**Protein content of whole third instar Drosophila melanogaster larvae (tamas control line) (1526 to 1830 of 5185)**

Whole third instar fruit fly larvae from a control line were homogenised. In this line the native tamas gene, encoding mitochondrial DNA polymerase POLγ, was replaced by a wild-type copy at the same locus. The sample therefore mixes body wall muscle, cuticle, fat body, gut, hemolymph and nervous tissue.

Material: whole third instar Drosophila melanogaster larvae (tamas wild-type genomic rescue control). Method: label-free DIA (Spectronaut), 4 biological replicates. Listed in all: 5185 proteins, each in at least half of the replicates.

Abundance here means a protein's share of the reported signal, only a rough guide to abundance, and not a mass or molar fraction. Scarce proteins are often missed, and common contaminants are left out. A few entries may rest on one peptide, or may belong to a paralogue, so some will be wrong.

Opa1 (Dynamin-like GTPase OPA1, mitochondrial): 60 ppm; Ras64B (Ras-like protein 2): 60 ppm; Dmel\CG34284 (HDC14388): 60 ppm; p47 (GH01724p): 60 ppm; GstE13 (Glutathione S transferase E13, isoform A): 60 ppm; Flo2 (Flotillin-2): 60 ppm; SmD3 (Small nuclear ribonucleoprotein Sm D3): 60 ppm; HDAC6 (Protein deacetylase HDAC6): 60 ppm; kcc (Kazachoc, isoform D): 60 ppm; Pcd (Pterin-4-alpha-carbinolamine dehydratase): 59 ppm; Sec24AB (Secretory 24AB, isoform C): 59 ppm; Cpr51A (Cuticular protein 51A): 59 ppm; Dmel\CG3505 (CLIP domain-containing serine protease): 59 ppm; Cdc50 (Cell division cycle 50, isoform A): 59 ppm; BEST:GH09055 (Zinc carboxypeptidase A 1): 59 ppm; qsm (GH08941p): 59 ppm; l(2)34Fc (Defense protein l(2)34Fc): 59 ppm; TrpRS (Tryptophan--tRNA ligase, cytoplasmic): 59 ppm; Jon65Ai (trypsin): 59 ppm; anon-WO0118547.268 (Uncharacterized protein, isoform C): 59 ppm; whd (carnitine O-palmitoyltransferase): 59 ppm; CG3884 (RE21371p): 59 ppm; Nubp1 (Cytosolic Fe-S cluster assembly factor Nubp1 homolog): 59 ppm; spt4 (Transcription elongation factor SPT4): 59 ppm; CG7639 (SAM50-like protein CG7639): 59 ppm; Dmel\CG1637 (Purple acid phosphatase): 59 ppm.
zetaTry (Trypsin zeta): 59 ppm; EP(3)3622 (LD45603p): 59 ppm; Dmel\CG14095 (Uncharacterized protein): 58 ppm; Drat (CG1600-PA): 58 ppm; Dmel\CG4041 (LD42868p): 58 ppm; scramb2 (Phospholipid scramblase): 58 ppm; Nup188 (Nucleoporin Nup188): 58 ppm; Gclc (Glutamate--cysteine ligase): 58 ppm; obst-B (BcDNA.GH02976): 58 ppm; Vps35 (Vacuolar protein sorting-associated protein 35): 58 ppm; Tom6 (GEO13367p1): 58 ppm; Treh (Trehalase): 57 ppm; tral (Trailer hitch, isoform C): 57 ppm; Dmel\CG7320 (MIP25823p1): 57 ppm; rush (Pleckstrin homology domain-containing family F member 1 homolog): 57 ppm; Phm (Peptidylglycine alpha-hydroxylating monooxygenase): 57 ppm; CIAPIN1 (Anamorsin homolog): 57 ppm; Ugt37C2 (UDP-glycosyltransferase family 37 member C2, isoform A): 57 ppm; Fmr1 (Fragile X messenger ribonucleoprotein 1 homolog): 57 ppm; how (Protein held out wings): 57 ppm; Nfs1 (Cysteine desulfurase, mitochondrial): 57 ppm; AIMP2 (Probable aminoacyl tRNA synthase complex-interacting multifunctional protein 2): 57 ppm; Dmel\CG17271 (Uncharacterized protein, isoform A): 57 ppm; Dmel\CG13731 (Proline-rich extensin-like protein EPR1): 57 ppm; CSN5 (COP9 signalosome complex subunit 5): 57 ppm; Cyp9c1 (Cytochrome P450 9c1): 57 ppm.
Lamtor5 (Late endosomal/lysosomal adaptor and MAPK and MTOR activator 5): 56 ppm; pst (GH06117p): 56 ppm; Ubqn (Ubiquilin-like protein): 56 ppm; Dmel\CG31705 (BcDNA.GH07269): 56 ppm; Synd (Syndapin, isoform C): 56 ppm; Dmel\CG32638 (FI19011p1): 56 ppm; Dmel\CG16749 (RE08710p): 56 ppm; CG8635 (Zinc finger CCCH domain-containing protein 15 homolog): 56 ppm; GstE6 (Glutathione S transferase E6): 56 ppm; Snx6 (Sorting nexin): 56 ppm; Dmel\CG8132 (omega-amidase): 56 ppm; r-l (Uridine 5'-monophosphate synthase): 56 ppm; PIG-B (GPI mannosyltransferase 3): 56 ppm; Dlg5 (Discs large 5, isoform C): 56 ppm; Dmel\CG17110 (N-acyl-aliphatic-L-amino acid amidohydrolase): 56 ppm; Lectin-galC1 (Galactose-specific C-type lectin, isoform A): 56 ppm; Vps28 (Vacuolar protein sorting-associated protein 28 homolog): 56 ppm; pr (6-pyruvoyl tetrahydrobiopterin synthase): 56 ppm; Vha100-1 (V-type proton ATPase subunit a): 56 ppm; CG2811 (Putative gamma-glutamylcyclotransferase CG2811): 56 ppm; Skel (Protein Skeletor, isoforms D/E): 56 ppm; Coprox (Oxygen-dependent coproporphyrinogen-III oxidase): 56 ppm; Mccc2 (Probable methylcrotonoyl-CoA carboxylase beta chain, mitochondrial): 56 ppm; obst-A (LD43683p): 56 ppm; yellow-b (Protein yellow): 56 ppm; Rab6 (Ras-related protein Rab6): 56 ppm.
ttm50 (Mitochondrial import inner membrane translocase subunit TIM50-C): 56 ppm; Sac1 (Phosphatidylinositol-3-phosphatase SAC1): 55 ppm; CG33254 (Uncharacterized protein, isoform A): 55 ppm; Mct1 (EG:103B4.3 protein): 55 ppm; Rpi (ribose-5-phosphate isomerase): 55 ppm; Golgin245 (Golgin-245): 55 ppm; spz (Protein spaetzle): 55 ppm; ND-13B (NADH dehydrogenase (Ubiquinone) 13 kDa B subunit): 55 ppm; Dmel\CG11594 (FGGY carbohydrate kinase domain-containing protein): 55 ppm; Urod (Uroporphyrinogen decarboxylase): 55 ppm; Inx3 (Innexin inx3): 55 ppm; Naxe (NAD(P)H-hydrate epimerase): 55 ppm; Dmel\CG17593 (PAT complex subunit CCDC47): 55 ppm; wdb (Widerborst, isoform H): 54 ppm; Dmel\CG12715 (Glycosyltransferase family 92 protein): 54 ppm; BcDNA:RE63063 (GEO12576p1): 54 ppm; Dmel\CG10550 (Uncharacterized protein, isoform B): 54 ppm; drk (Growth factor receptor-bound protein 2): 54 ppm; tobi (RE74917p): 54 ppm; Ilk (Integrin linked kinase, isoform A): 54 ppm; 38C.55 (Lysosomal Pro-X carboxypeptidase): 54 ppm; Dmel\CG31098 (CHK kinase-like domain-containing protein): 54 ppm; GstE5 (Glutathione S transferase E5): 54 ppm; Sgs1 (Salivary gland secretion 1): 54 ppm; PRL-1 (PRL-1 phosphatase): 54 ppm; CG13096 (Ribosomal L1 domain-containing protein CG13096): 54 ppm.
VhaAC39-1 (V-type proton ATPase subunit d 1): 54 ppm; AP-1mu (Adaptor protein complex 1, mu subunit): 54 ppm; Dmel\CG11771 (LD37516p): 54 ppm; Dmel\CG11241 (Alanine--glyoxylate aminotransferase 2, mitochondrial): 54 ppm; Scox (AT19154p): 54 ppm; HnRNP-K (Heterogeneous nuclear ribonucleoprotein K, isoform C): 54 ppm; mor (Brahma associated protein 155 kDa): 54 ppm; CG42325 (Uncharacterized protein, isoform A): 54 ppm; Mrp5 (Multidrug resistance protein 5, isoform E): 54 ppm; slgA (Proline dehydrogenase 1, mitochondrial): 54 ppm; RhoGAP68F (Rho GTPase-activating protein 68F): 54 ppm; mRpS2 (Small ribosomal subunit protein uS2m): 54 ppm; Prip (Prip, isoform A): 53 ppm; Dmel\CG34325 (MIP06432p1): 53 ppm; frac (Faulty attraction, isoform F): 53 ppm; Top2 (DNA topoisomerase 2): 53 ppm; Dmel\CG5084 (Uncharacterized protein, isoform A): 53 ppm; Gfat1 (glutamine--fructose-6-phosphate transaminase (isomerizing)): 53 ppm; Dmel\CG8547 (Uncharacterized protein, isoform C): 53 ppm; Dmel\CG11790 (Uncharacterized protein, isoform C): 53 ppm; san (Probable N-acetyltransferase san): 53 ppm; Ttc1 (Tetratricopeptide repeat protein 1): 53 ppm; unc-45 (FI21225p1): 53 ppm; Pmi (Transmembrane protein 11 homolog, mitochondrial): 53 ppm; nes (Lysophospholipid acyltransferase 5): 53 ppm; Sdc (Syndecan): 52 ppm.
Prosbeta1 (Proteasome subunit beta): 52 ppm; eIF2Balpha (Translation initiation factor eIF2B subunit alpha): 52 ppm; unmet (Carnosine N-methyltransferase unmet): 52 ppm; teq (Tequila, isoform G): 52 ppm; Pdk ([Pyruvate dehydrogenase (acetyl-transferring)] kinase, mitochondrial): 52 ppm; Dmel\CG6830 (RE03989p): 52 ppm; CRMP (dihydropyrimidinase): 52 ppm; uif (Uninflatable, isoform C): 52 ppm; Bcat (Branched-chain-amino-acid aminotransferase): 52 ppm; Dmel\CG14285 (Uncharacterized protein): 52 ppm; Acox57D-d (Acyl-coenzyme A oxidase): 52 ppm; Rab18 (GH11193p): 52 ppm; GstD10 (Glutathione S transferase D10, isoform A): 52 ppm; Dmel\CG3734 (RE36938p): 51 ppm; Vago (Protein Vago): 51 ppm; CG17202 (c-Myc-binding protein homolog): 51 ppm; Tsf2 (Transferrin 2): 51 ppm; PRAS40 (LOBE): 51 ppm; Pp1-87B (Serine/threonine-protein phosphatase alpha-2 isoform): 51 ppm; Dmel\CG10877 (LP04613p): 51 ppm; mRpL21 (Large ribosomal subunit protein bL21m): 51 ppm; Dmel\CG17549 (Uncharacterized protein, isoform B): 51 ppm; RanBP3 (LD02979p): 51 ppm; Galm1 (Aldose 1-epimerase): 51 ppm; Dmel\CG14984 (GEO10764p1): 51 ppm; Dpm3 (Dolichol-phosphate mannosyltransferase subunit 3): 51 ppm.
lig (Protein lingerer): 51 ppm; CG9588 (26S proteasome non-ATPase regulatory subunit 9): 50 ppm; rg (Neurobeachin): 50 ppm; Hmgs (Hydroxymethylglutaryl-CoA synthase): 50 ppm; lwr (Dorsal interacting protein 4): 50 ppm; Stt3B (dolichyl-diphosphooligosaccharide--protein glycotransferase): 50 ppm; CG31063 (Uridine diphosphate glucose pyrophosphatase NUDT14): 50 ppm; Imp (IGF-II mRNA-binding protein, isoform L): 50 ppm; GM130 (Golgi matrix protein 130 kD): 50 ppm; RpL37A (Large ribosomal subunit protein eL43): 50 ppm; ome (Venom dipeptidyl peptidase 4): 50 ppm; mRpS35 (LD06441p): 50 ppm; SPE (Spaetzle-processing enzyme): 50 ppm; ninaD (FI02050p): 50 ppm; Rbfox1 (RNA-binding Fox protein 1, isoform J): 49 ppm; Faa (Fumarylacetoacetase): 49 ppm; Dmel\CG10560 (GH11066p): 49 ppm; Mi-2 (Chromodomain-helicase-DNA-binding protein Mi-2 homolog): 49 ppm; Dmel\CG13297 (FI01641p): 49 ppm; kkv (chitin synthase): 49 ppm; cN-IIIB (7-methylguanosine phosphate-specific 5'-nucleotidase): 49 ppm; Dmel\CG33333 (HDC14126): 49 ppm; mRpL38 (Large ribosomal subunit protein mL38): 49 ppm; egl (Egalitarian, isoform B): 49 ppm; betaTub60D (Tubulin beta chain): 49 ppm; CG10616 (Protein odr-4 homolog): 49 ppm.
Rox8 (FI04408p): 49 ppm; Cpr64Ab (Cuticular protein 64Ab): 49 ppm; CG5412 (Esterase CG5412): 49 ppm; Cyp4ad1 (Probable cytochrome P450 4ad1): 49 ppm; AnxB11 (Annexin B11): 49 ppm; schlank (LD18904p): 49 ppm; BcDNA:RH38235 (Uncharacterized protein, isoform B): 49 ppm; Wbp2 (MIP27169p): 49 ppm; Adgf-A (Adenosine deaminase): 49 ppm; ps (RNA-binding protein Pasilla): 49 ppm; SmD2 (Probable small nuclear ribonucleoprotein Sm D2): 49 ppm; DmTOM1 (Uncharacterized protein, isoform C): 49 ppm; Fs(2)Ket (Importin subunit beta): 49 ppm; Dmel\CG15308 (Uncharacterized protein, isoform C): 49 ppm; Dmel\CG3008 (Serine/threonine-protein kinase RIO3): 48 ppm; Spn88Ea (Serine protease inhibitor 88Ea): 48 ppm; Pax (LD06038p): 48 ppm; Galphaq (G protein alpha q subunit): 48 ppm; sw (Cytoplasmic dynein 1 intermediate chain): 48 ppm; Hgd (Homogentisate 1,2-dioxygenase): 48 ppm; Nrx-IV (FI12817p): 48 ppm; Rop (Protein ROP): 48 ppm; Strica (DREAM): 48 ppm; Nepl20 (Neprilysin-like 20): 48 ppm; Dmel\CG42376 (GH09380p1): 48 ppm; NAT1 (Eukaryotic translation initiation factor 4 gamma 2): 48 ppm.
Cpr49Ag (Cuticular protein 49Ag): 48 ppm; Usp47 (Ubiquitin carboxyl-terminal hydrolase 47): 48 ppm; Vta1 (Vacuolar protein sorting-associated protein VTA1 homolog): 48 ppm; Dmel\CG6733 (N-acyl-aliphatic-L-amino acid amidohydrolase): 48 ppm; QIL1 (MICOS complex subunit MIC13 homolog QIL1): 48 ppm; GstE1 (GH14654p): 48 ppm; vari (Varicose, isoform E): 48 ppm; Synj (phosphoinositide 5-phosphatase): 48 ppm; Egm (Complex I assembly factor Egm, mitochondrial): 47 ppm; CG17726 (Protein arginine methyltransferase NDUFAF7 homolog, mitochondrial): 47 ppm; Rfk (Putative riboflavin kinase): 47 ppm; Dmel\CG14572 (RE29678p): 47 ppm; CG8891 (Inosine triphosphate pyrophosphatase): 47 ppm; pont (RuvB-like helicase 1): 47 ppm; CG18473 (Phosphotriesterase-related protein): 47 ppm; Ndf (Cytokine-like nuclear factor N-PAC): 47 ppm; Rheb (GTP-binding protein Rheb homolog): 47 ppm; pod1 (Coronin): 47 ppm; Dlic (Dynein light intermediate chain): 47 ppm; ArfGAP3 (ADP-ribosylation factor GTPase activating protein 3, isoform A): 47 ppm; Klc (Kinesin light chain): 47 ppm; Cys (Cystatin-like protein): 47 ppm; Dmel\CG34176 (Uncharacterized protein): 47 ppm; mmy (UDP-N-acetylglucosamine diphosphorylase): 47 ppm; Alg-2 (Programmed cell death protein 6): 47 ppm; Dmel\CG3226 (Calcyclin-binding protein): 47 ppm.
Dmel\CG9344 (U6 snRNA-associated Sm-like protein LSm6): 47 ppm; LManIII (Alpha-mannosidase): 47 ppm; mt:ND1 (NADH-ubiquinone oxidoreductase chain 1): 47 ppm; Dmel\CG8360 (Cytidine deaminase): 47 ppm; Dmel\CG8237 (LD27256p): 47 ppm; CG5240 (Peptidase S1 domain-containing protein): 46 ppm; Dmel\CG31937 (IP05441p): 46 ppm; Dmel\CG9643 (Protein-lysine N-methyltransferase CG9643): 46 ppm; Fas1 (Fasciclin-1): 46 ppm; BcDNA:AT18611 (AT18611p): 46 ppm; Dmel\CG6984 (Enoyl-CoA hydratase domain-containing protein 3, mitochondrial): 46 ppm; pic (DNA damage-binding protein 1): 46 ppm; Nmdmc (Bifunctional methylenetetrahydrofolate dehydrogenase/cyclohydrolase, mitochondrial): 46 ppm; ssp7 (GEO09608p1): 46 ppm; SrpRbeta (Signal recognition particle receptor subunit beta): 46 ppm; Dmel\CG10098 (LD30995p): 46 ppm; Dmel\CG42258 (RE29468p): 46 ppm; Tg (protein-glutamine gamma-glutamyltransferase): 46 ppm; Dmel\CG3663 (Isochorismatase domain-containing protein 1): 46 ppm; Tmem70 (Transmembrane protein 70 homolog, mitochondrial): 46 ppm; Ykt6 (LD34211p): 46 ppm; Pus7 (Pseudouridylate synthase 7 homolog): 46 ppm; Acat2 (Acetyl-CoA acetyltransferase 2): 46 ppm; CG42460-RA (MIP14151p): 46 ppm; Asm (Sphingomyelin phosphodiesterase): 46 ppm; Abca3 (ATP binding cassette subfamily A member 3, isoform C): 46 ppm.
His2Av (Histone H2A.v): 46 ppm; mRpS30 (GH05406p): 46 ppm; STUB1 (E3 ubiquitin-protein ligase CHIP): 46 ppm; jdp (J domain-containing protein): 46 ppm; numb (Protein numb): 46 ppm; Jon65Aiii (GH01508p): 46 ppm; mdu (Meduse): 46 ppm; Lamtor4 (Ragulator complex protein LAMTOR4 homolog): 45 ppm; Dmel\CG12926 (FI02944p): 45 ppm; puml (1-acylglycerol-3-phosphate O-acyltransferase ABHD5): 45 ppm; Usp7 (Ubiquitin carboxyl-terminal hydrolase 7): 45 ppm; Dhfr (Dihydrofolate reductase): 45 ppm; Ggt-1 (Gamma-glutamyl transpeptidase, isoform A): 45 ppm; CSN7 (COP9 signalosome complex subunit 7): 45 ppm; Dmel\CG5126 (LD42035p): 45 ppm; BG:DS00941.15 (Uncharacterized protein): 45 ppm; Wdfy2 (LD41958p): 45 ppm; Sec16 (Secretory 16, isoform E): 45 ppm; Pka-C1 (cAMP-dependent protein kinase catalytic subunit 1): 45 ppm; Arg (Arginase): 45 ppm; galectin (Galectin): 45 ppm; CAH7 (Carbonic anhydrase): 45 ppm; Dmel\CG14445 (Uncharacterized protein, isoform A): 45 ppm; CG8775 (glutamyl aminopeptidase): 45 ppm; mRpS23 (Small ribosomal subunit protein mS23): 45 ppm; Cpsf6 (Cleavage and polyadenylation specificity factor subunit 6): 45 ppm.
Gnpnat (Probable glucosamine 6-phosphate N-acetyltransferase): 45 ppm; CT19169 (GH09241p): 45 ppm; mtSSB (Single-stranded DNA-binding protein, mitochondrial): 45 ppm; Dmel\CG14434 (CG14434-PA): 45 ppm; Cbs (Cystathionine beta-synthase): 45 ppm; Dmel\CG4586 (Acyl-coenzyme A oxidase): 45 ppm; Dmel\CG1983 (Pyridoxal phosphate homeostasis protein): 45 ppm; Mic10b (MICOS complex subunit MIC10): 45 ppm; Rab8 (Ras-related protein SEC4): 45 ppm; sni (LD36273p): 44 ppm; Hexo2 (beta-N-acetylhexosaminidase): 44 ppm; CT27394 (GEO08256p1): 44 ppm; Rpe (Ribulose-phosphate 3-epimerase): 44 ppm; mnb (Serine/threonine-protein kinase minibrain): 44 ppm; CAH3 (Carbonic anhydrase 3, isoform A): 44 ppm; kappaTry (trypsin): 44 ppm; Dmel\CG3987 (GH09123p): 44 ppm; Dmel\CG8507 (LD29322p): 44 ppm; Piezo (Piezo-type mechanosensitive ion channel component): 44 ppm.